## Rattus norvegicus Map2k5 (Dual specificity mitogen-activated protein kinase kinase 5)

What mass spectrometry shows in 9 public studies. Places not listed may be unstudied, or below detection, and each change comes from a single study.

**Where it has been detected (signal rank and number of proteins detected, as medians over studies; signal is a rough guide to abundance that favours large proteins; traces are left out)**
• PC12 cells  #1200 of 1900 (1 study)
• spermatids  #2700 of 4200 (1 study)
• spermatocytes  #2800 of 4300 (1 study)
• cultured neuronal cells  #4000 of 6300 (1 study)
• hippocampus  #4800 of 8500 (2 studies, 4300 to 5400)
• neurointermediate lobe of pituitary  #4800 of 7000 (1 study)
• heart primordium  #5000 of 7200 (1 study)
• INS-1E cells  #6400 of 10000 (1 study)

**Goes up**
• cryoapplication spinal cord injury site vs intact (15 h) — spinal cord of adult Sprague-Dawley rats — 2.2x (n=2)

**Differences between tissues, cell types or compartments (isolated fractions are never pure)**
• cytoplasm vs total lysate — Rattus norvegicus INS-1E cells — 2.2x higher (n=3)